# EPB41 (Protein 4.1), Felis catus

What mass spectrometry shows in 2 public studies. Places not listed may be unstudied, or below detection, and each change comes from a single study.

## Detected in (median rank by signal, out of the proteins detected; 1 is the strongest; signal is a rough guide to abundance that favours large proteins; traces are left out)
* blood serum; rank 250 of 1600 (1 study)
* renal cortex; rank 1300 of 2600 (1 study)
* renal medulla; rank 1600 of 2400 (1 study)